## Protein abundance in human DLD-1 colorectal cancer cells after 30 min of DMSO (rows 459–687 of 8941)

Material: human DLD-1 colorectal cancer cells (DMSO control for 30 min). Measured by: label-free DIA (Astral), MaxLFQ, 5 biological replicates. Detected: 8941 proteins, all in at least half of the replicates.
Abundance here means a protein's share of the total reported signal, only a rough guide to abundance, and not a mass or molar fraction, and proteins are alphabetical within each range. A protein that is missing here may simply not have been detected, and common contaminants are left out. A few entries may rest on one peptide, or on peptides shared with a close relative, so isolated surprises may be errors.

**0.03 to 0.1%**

| Gene | Protein |
| --- | --- |
| ACAT1 | Acetyl-CoA acetyltransferase, mitochondrial |
| AHCY | Adenosylhomocysteinase |
| AIMP1 | Aminoacyl tRNA synthase complex-interacting multifunctional protein 1 |
| AKR1A1 | Aldo-keto reductase family 1 member A1 |
| ARPC1B | Actin-related protein 2/3 complex subunit 1B |
| ARPC5 | Actin-related protein 2/3 complex subunit 5 |
| ATOX1 | Copper transport protein ATOX1 |
| ATP1B3 | Sodium/potassium-transporting ATPase subunit beta-3 |
| ATP2A2 | Sarcoplasmic/endoplasmic reticulum calcium ATPase 2 |
| BCCIP | BRCA2 and CDKN1A-interacting protein |
| BOLA2 | BolA-like protein 2 |
| BSG | Basigin |
| BTF3 | Transcription factor BTF3 |
| CAPN1 | Calpain-1 catalytic subunit |
| CCDC43 | Coiled-coil domain-containing protein 43 |
| CDH1 | Cadherin-1 |
| CLIC4 | Chloride intracellular channel protein 4 |
| CNDP2 | Cytosolic non-specific dipeptidase |
| CSNK2B | Casein kinase II subunit beta |
| DARS1 | Aspartate--tRNA ligase, cytoplasmic |
| DDX27 | Probable ATP-dependent RNA helicase DDX27 |
| DSTN | Destrin |
| EIF1AY | Eukaryotic translation initiation factor 1A, Y-chromosomal |
| EIF2S2 | Eukaryotic translation initiation factor 2 subunit 2 |
| EIF3H | Eukaryotic translation initiation factor 3 subunit H |
| EIF3I | Eukaryotic translation initiation factor 3 subunit I |
| EIF6 | Eukaryotic translation initiation factor 6 |
| ELOC | Elongin-C |
| ENOPH1 | Enolase-phosphatase E1 |
| EPHX1 | Epoxide hydrolase 1 |
| EWSR1 | RNA-binding protein EWS |
| FAU | Ubiquitin-like FUBI-ribosomal protein eS30 fusion protein |
| GFPT1 | Glutamine--fructose-6-phosphate aminotransferase [isomerizing] 1 |
| GOT1 | Aspartate aminotransferase, cytoplasmic |
| GSTO1 | Glutathione S-transferase omega-1 |
| H1-5 | Histone H1.5 |
| H3-7 | Histone H3-7 |
| HDGF | Hepatoma-derived growth factor |
| HINT2 | Adenosine 5'-monophosphoramidase HINT2 |
| HNRNPUL2 | Heterogeneous nuclear ribonucleoprotein U-like protein 2 |
| HPRT1 | Hypoxanthine-guanine phosphoribosyltransferase |
| HSD17B10 | 3-hydroxyacyl-CoA dehydrogenase type-2 |
| HYPK | Huntingtin-interacting protein K |
| IPO7 | Importin-7 |
| LAP3 | Cytosol aminopeptidase |
| MAPRE1 | Microtubule-associated protein RP/EB family member 1 |
| MT2A | Metallothionein-2 |
| MTAP | S-methyl-5'-thioadenosine phosphorylase |
| MYL9 | Myosin regulatory light polypeptide 9 |
| MYO1B | Unconventional myosin-Ib |
| NOLC1 | Nucleolar and coiled-body phosphoprotein 1 |
| NONO | Non-POU domain-containing octamer-binding protein |
| NUDT5 | ADP-sugar pyrophosphatase |
| OLA1 | Obg-like ATPase 1 |
| PDCD5 | Programmed cell death protein 5 |
| PDLIM1 | PDZ and LIM domain protein 1 |
| PGRMC1 | Membrane-associated progesterone receptor component 1 |
| PLEC | Plectin |
| PPP1CA | Serine/threonine-protein phosphatase PP1-alpha catalytic subunit |
| PPP1CB | Serine/threonine-protein phosphatase PP1-beta catalytic subunit |
| PPP1R14B | Protein phosphatase 1 regulatory subunit 14B |
| PRKDC | DNA-dependent protein kinase catalytic subunit |
| PSIP1 | PC4 and SFRS1-interacting protein |
| PSMB4 | Proteasome subunit beta type-4 |
| PSMC1 | 26S proteasome regulatory subunit 4 |
| PSMD13 | 26S proteasome non-ATPase regulatory subunit 13 |
| PSMD2 | 26S proteasome non-ATPase regulatory subunit 2 |
| PSMD7 | 26S proteasome non-ATPase regulatory subunit 7 |
| PTMA | Prothymosin alpha |
| PYCR1 | Pyrroline-5-carboxylate reductase 1, mitochondrial |
| RAB7A | Ras-related protein Rab-7a |
| RAP1B | Ras-related protein Rap-1b |
| RPL28 | Large ribosomal subunit protein eL28 |
| RPL38 | Large ribosomal subunit protein eL38 |
| RTN3 | Reticulon-3 |
| RTRAF | RNA transcription, translation and transport factor protein |
| S100A16 | Protein S100-A16 |
| SEC61B | Protein transport protein Sec61 subunit beta |
| SKP1 | S-phase kinase-associated protein 1 |
| SLC16A1 | Monocarboxylate transporter 1 |
| SNRPB | Small nuclear ribonucleoprotein-associated proteins B and B' |
| SNRPE | Small nuclear ribonucleoprotein E |
| SQSTM1 | Sequestosome-1 |
| SRP14 | Signal recognition particle 14 kDa protein |
| SSR1 | Translocon-associated protein subunit alpha |
| SUMO2 | Small ubiquitin-related modifier 2 |
| SURF4 | Surfeit locus protein 4 |
| TES | Testin |
| THRAP3 | Thyroid hormone receptor-associated protein 3 |
| TLN1 | Talin-1 |
| TXNDC17 | Thioredoxin domain-containing protein 17 |
| UBE2D3 | Ubiquitin-conjugating enzyme E2 D3 |
| USP14 | Ubiquitin carboxyl-terminal hydrolase 14 |
| VAPA | Vesicle-associated membrane protein-associated protein A |

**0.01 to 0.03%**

| Symbol | Name |
| --- | --- |
| ABHD14B | Putative protein-lysine deacylase ABHD14B |
| AK1 | Adenylate kinase isoenzyme 1 |
| ANXA11 | Annexin A11 |
| ANXA6 | Annexin A6 |
| API5 | Apoptosis inhibitor 5 |
| APRT | Adenine phosphoribosyltransferase |
| ATP5F1C | ATP synthase F(1) complex subunit gamma, mitochondrial |
| ATP5PB | ATP synthase peripheral stalk subunit b, mitochondrial |
| ATP5PD | ATP synthase peripheral stalk subunit d, mitochondrial |
| BCLAF1 | Bcl-2-associated transcription factor 1 |
| CAND1 | Cullin-associated NEDD8-dissociated protein 1 |
| CDC37 | Hsp90 co-chaperone Cdc37 |
| CDC42 | Cell division control protein 42 homolog |
| CIRBP | Cold-inducible RNA-binding protein |
| CKAP4 | Cytoskeleton-associated protein 4 |
| CLTA | Clathrin light chain A |
| CNN2 | Calponin-2 |
| COMT | Catechol O-methyltransferase |
| COPA | Coatomer subunit alpha |
| COPB1 | Coatomer subunit beta |
| COPE | Coatomer subunit epsilon |
| COX5A | Cytochrome c oxidase subunit 5A, mitochondrial |
| CPSF6 | Cleavage and polyadenylation specificity factor subunit 6 |
| CRABP2 | Cellular retinoic acid-binding protein 2 |
| CS | Citrate synthase, mitochondrial |
| CTNNA1 | Catenin alpha-1 |
| CTPS1 | CTP synthase 1 |
| CTTN | Src substrate cortactin |
| CYC1 | Cytochrome c1, heme protein, mitochondrial |
| DHX15 | ATP-dependent RNA helicase DHX15 |
| DKC1 | H/ACA ribonucleoprotein complex subunit DKC1 |
| DNM2 | Dynamin-2 |
| DOCK7 | Dedicator of cytokinesis protein 7 |
| DYNC1H1 | Cytoplasmic dynein 1 heavy chain 1 |
| EFTUD2 | 116 kDa U5 small nuclear ribonucleoprotein component |
| EIF2S1 | Eukaryotic translation initiation factor 2 subunit 1 |
| EIF3C | Eukaryotic translation initiation factor 3 subunit C |
| EIF3D | Eukaryotic translation initiation factor 3 subunit D |
| EIF3J | Eukaryotic translation initiation factor 3 subunit J |
| EIF3L | Eukaryotic translation initiation factor 3 subunit L |
| ELAVL1 | ELAV-like protein 1 |
| EPRS1 | Bifunctional glutamate/proline--tRNA ligase |
| FLNB | Filamin-B |
| FUBP1 | Far upstream element-binding protein 1 |
| GARS1 | Glycine--tRNA ligase |
| GATD3 | Glutamine amidotransferase-like class 1 domain-containing protein 3, mitochondrial |
| GLRX3 | Glutaredoxin-3 |
| GLUD1 | Glutamate dehydrogenase 1, mitochondrial |
| GRSF1 | G-rich sequence factor 1 |
| GSR | Glutathione reductase, mitochondrial |
| HADH | Hydroxyacyl-coenzyme A dehydrogenase, mitochondrial |
| HADHA | Trifunctional enzyme subunit alpha, mitochondrial |
| HAT1 | Histone acetyltransferase type B catalytic subunit |
| HLA-C | HLA class I histocompatibility antigen, C alpha chain |
| HM13 | Signal peptide peptidase |
| HNRNPH2 | Heterogeneous nuclear ribonucleoprotein H2 |
| HNRNPH3 | Heterogeneous nuclear ribonucleoprotein H3 |
| HSP90AB4P | Putative heat shock protein HSP 90-beta 4 |
| IARS1 | Isoleucine--tRNA ligase, cytoplasmic |
| IDH2 | Isocitrate dehydrogenase [NADP], mitochondrial |
| IDH3A | Isocitrate dehydrogenase [NAD] subunit alpha, mitochondrial |
| IMMT | MICOS complex subunit MIC60 |
| ITGB1 | Integrin beta-1 |
| KARS1 | Lysine--tRNA ligase |
| LAMP1 | Lysosome-associated membrane glycoprotein 1 |
| LMAN2 | Vesicular integral-membrane protein VIP36 |
| MAP4 | Microtubule-associated protein 4 |
| MCM4 | DNA replication licensing factor MCM4 |
| MCM7 | DNA replication licensing factor MCM7 |
| ME1 | NADP-dependent malic enzyme |
| MRPL12 | Large ribosomal subunit protein bL12m |
| MYCBP | c-Myc-binding protein |
| NDUFA4 | Cytochrome c oxidase subunit NDUFA4 |
| NOP56 | Nucleolar protein 56 |
| OSTC | Oligosaccharyltransferase complex subunit OSTC |
| PDCD6IP | Programmed cell death 6-interacting protein |
| PEA15 | Astrocytic phosphoprotein PEA-15 |
| PFDN2 | Prefoldin subunit 2 |
| PFKP | ATP-dependent 6-phosphofructokinase, platelet type |
| PGM2 | Phosphopentomutase |
| PNP | Purine nucleoside phosphorylase |
| POLD1 | DNA polymerase delta catalytic subunit |
| POLR1C | DNA-directed RNA polymerases I and III subunit RPAC1 |
| PPM1G | Protein phosphatase 1G |
| PPP2CA | Serine/threonine-protein phosphatase 2A catalytic subunit alpha isoform |
| PPP2CB | Serine/threonine-protein phosphatase 2A catalytic subunit beta isoform |
| PRDX4 | Peroxiredoxin-4 |
| PRPF19 | Pre-mRNA-processing factor 19 |
| PRPF8 | Pre-mRNA-processing-splicing factor 8 |
| PSMA1 | Proteasome subunit alpha type-1 |
| PSMA4 | Proteasome subunit alpha type-4 |
| PSMB6 | Proteasome subunit beta type-6 |
| PSMB7 | Proteasome subunit beta type-7 |
| PSMC3 | 26S proteasome regulatory subunit 6A |
| PSMD1 | 26S proteasome non-ATPase regulatory subunit 1 |
| PSMD11 | 26S proteasome non-ATPase regulatory subunit 11 |
| PSMD4 | 26S proteasome non-ATPase regulatory subunit 4 |
| PSPH | Phosphoserine phosphatase |
| RAB11B | Ras-related protein Rab-11B |
| RAC1 | Ras-related C3 botulinum toxin substrate 1 |
| RALY | RNA-binding protein Raly |
| RCC2 | Protein RCC2 |
| RNH1 | Ribonuclease inhibitor |
| RPL36A | Large ribosomal subunit protein eL42 |
| RPL37A | Large ribosomal subunit protein eL43 |
| RPS23 | Small ribosomal subunit protein uS12 |
| SARS1 | Serine--tRNA ligase, cytoplasmic |
| SBDS | Ribosome maturation protein SBDS |
| SEPTIN2 | Septin-2 |
| SF3B1 | Splicing factor 3B subunit 1 |
| SLC1A5 | Neutral amino acid transporter B(0) |
| SNRPD2 | Small nuclear ribonucleoprotein Sm D2 |
| SNRPD3 | Small nuclear ribonucleoprotein Sm D3 |
| SNRPGP15/SNRPG | Putative small nuclear ribonucleoprotein G-like protein 15 |
| SPTBN1 | Spectrin beta chain, non-erythrocytic 1 |
| SRP54 | Signal recognition particle subunit SRP54 |
| SRP72 | Signal recognition particle subunit SRP72 |
| SRRM2 | Serine/arginine repetitive matrix protein 2 |
| SRRT | Serrate RNA effector molecule homolog |
| STOML2 | Stomatin-like protein 2, mitochondrial |
| STRAP | Serine-threonine kinase receptor-associated protein |
| SUPT16H | FACT complex subunit SPT16 |
| TMT1B | Thiol S-methyltransferase TMT1B |
| TMX1 | Thioredoxin-related transmembrane protein 1 |
| TNPO1 | Transportin-1 |
| U2AF1L4 | Splicing factor U2AF 26 kDa subunit |
| UBA2 | SUMO-activating enzyme subunit 2 |
| UBAP2L | Ubiquitin-associated protein 2-like |
| UBE2I | SUMO-conjugating enzyme UBC9 |
| UBE2K | Ubiquitin-conjugating enzyme E2 K |
| UBQLN1 | Ubiquilin-1 |
| UGP2 | UTP--glucose-1-phosphate uridylyltransferase |
| VARS1 | Valine--tRNA ligase |
| VBP1 | Prefoldin subunit 3 |
| ZNF143 | Zinc finger protein 143 |